# PC 14:0_18:1

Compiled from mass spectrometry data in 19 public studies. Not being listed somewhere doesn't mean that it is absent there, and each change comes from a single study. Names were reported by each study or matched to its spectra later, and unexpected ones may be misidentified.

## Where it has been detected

blood plasma (Homo sapiens) — 4 studies
A549 cells (Homo sapiens) — 2 studies
MDA-MB-231 cells (Homo sapiens) — 2 studies
tongue (Homo sapiens) — 1 study
blood serum (Homo sapiens) — 1 study
A549 cells (Homo sapiens with Rickettsia parkeri) — 1 study
feces (Homo sapiens) — 1 study
umbilical cord blood plasma (Homo sapiens) — 1 study
U2OS cells (Homo sapiens) — 1 study
MCF-7 cells (Homo sapiens) — 1 study
T-47D cells (Homo sapiens) — 1 study
liver (Macaca fascicularis) — 1 study
blood serum (Macaca fascicularis) — 1 study
hepatic portal vein serum (Macaca fascicularis) — 1 study
bone marrow-derived macrophages (Mus musculus) — 1 study
liver (Mus musculus) — 1 study
KPC cells (Mus musculus) — 1 study
cultured cells (Mycoplasma mycoides) — 1 study
white adipose tissue (Myotis lucifugus) — 1 study

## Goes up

TLR2 ligand (48 h) vs untreated, in bone marrow-derived macrophages from male C57BL/6J mice: 3.9x (n=4)
TLR3 ligand (48 h) vs untreated, in bone marrow-derived macrophages from male C57BL/6J mice: 2.9x (n=4)
TLR4 ligand (48 h) vs untreated, in bone marrow-derived macrophages from male C57BL/6J mice: 3.1x (n=4)
TLR7 ligand (48 h) vs untreated, in bone marrow-derived macrophages from male C57BL/6J mice: 6.7x (n=4); this study has 4 more such comparisons
TLR7 ligand (24 h) vs untreated, in bone marrow-derived macrophages differentiated in culture from C57BL/6J mice: 1.6x (n=4)
TLR2 ligand (48 h) vs untreated, in bone marrow-derived macrophages differentiated in culture from C57BL/6J mice: 3.3x (n=4)
TLR3 ligand (48 h) vs untreated, in bone marrow-derived macrophages differentiated in culture from C57BL/6J mice: 1.7x (n=4)
TLR4 ligand (48 h) vs untreated, in bone marrow-derived macrophages differentiated in culture from C57BL/6J mice: 2.8x (n=4); this study has 2 more such comparisons
TLR2 ligand (48 h) vs untreated, wild type, in bone marrow-derived macrophages from C57BL/6J mice: 3.1x (n=4)
TLR3 ligand (48 h) vs untreated, wild type, in bone marrow-derived macrophages from C57BL/6J mice: 2.1x (n=3)
TLR4 ligand (48 h) vs untreated, wild type, in bone marrow-derived macrophages from C57BL/6J mice: 2.8x (n=4)
TLR2 ligand (48 h) vs untreated, TRIF knockout, in bone marrow-derived macrophages from C57BL/6J mice: 2.7x (n=4); this study has 2 more such comparisons
TLR2 ligand (48 h) vs untreated, in bone marrow-derived macrophages from C57BL/6J mice: 3.3x (n=4)
TLR3 ligand (48 h) vs untreated, in bone marrow-derived macrophages from C57BL/6J mice: 2.2x (n=4)
TLR4 ligand (48 h) vs untreated, in bone marrow-derived macrophages from C57BL/6J mice: 3.6x (n=4)
TLR7 ligand (48 h) vs untreated, in bone marrow-derived macrophages from C57BL/6J mice: 4.5x (n=4); this study has 2 more such comparisons
interferon-beta vs untreated, in bone marrow-derived macrophages from C57BL/6J mice, wild-type: 1.6x (n=4)
interferon-gamma vs untreated, in bone marrow-derived macrophages from C57BL/6J mice, wild-type: 1.6x (n=4)
TLR3 ligand vs untreated, in bone marrow-derived macrophages from C57BL/6J mice, wild-type: 1.9x (n=4)
TLR4 ligand vs untreated, in bone marrow-derived macrophages from C57BL/6J mice, wild-type: 3.4x (n=4); this study has 4 more such comparisons

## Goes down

giredestrant plus palbociclib (7 days) vs DMSO, in human MCF-7 breast cancer cells: 1.6x (n=4)